## Macaca mulatta C10orf116 (Adipose specific 2)

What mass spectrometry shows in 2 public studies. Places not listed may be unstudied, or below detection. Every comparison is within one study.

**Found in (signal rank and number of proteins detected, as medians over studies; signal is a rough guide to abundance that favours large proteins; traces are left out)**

- aortic arch: rank 220 of 4800 (1 study)
- femoral artery: rank 200 of 3500 (1 study)
- lung: rank 300 of 6200 (1 study)
- hippocampus: rank 310 of 5800 (1 study)
- supramarginal gyrus: rank 320 of 6200 (1 study)
- femoral vein: rank 250 of 3300 (1 study)
- hypothalamus: rank 360 of 6100 (1 study)
- carotid artery: rank 320 of 4500 (1 study)
- ileocecum: rank 450 of 5300 (1 study)
- superior temporal gyrus: rank 490 of 6000 (1 study)
- cecum: rank 520 of 6500 (1 study)
- frontal pole: rank 580 of 6000 (1 study)
- ovary: rank 510 of 4400 (1 study)
- thyroid gland: rank 570 of 5000 (1 study)
- uterus: rank 620 of 4800 (1 study)
- facial skin: rank 560 of 3400 (1 study)
- spleen: rank 790 of 6400 (1 study)
- kidney: rank 780 of 5900 (1 study)
- adrenal gland: rank 1000 of 7100 (1 study)
- stomach: rank 1000 of 6600 (1 study)
- fallopian tube: rank 1100 of 6400 (1 study)
- duodenum: rank 1100 of 5900 (1 study)
- pituitary gland: rank 1300 of 7200 (1 study)
- skin of back: rank 1200 of 5300 (1 study)
- pancreas: rank 1300 of 5300 (1 study)
- heart: rank 1400 of 3300 (1 study)
- thymus: rank 2000 of 6800 (1 study)
- skeletal muscle: rank 1300 of 2000 (1 study)
- liver: rank 2100 of 4900 (1 study)

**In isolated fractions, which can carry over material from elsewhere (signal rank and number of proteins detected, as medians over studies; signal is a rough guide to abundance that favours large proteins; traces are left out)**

- prefrontal cortex, heat-stable fraction: rank 180 of 1200 (1 study)

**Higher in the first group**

- elderly (23-27 years) vs juvenile (3 years) [ovary of female rhesus macaques]: 2.7× (n=4)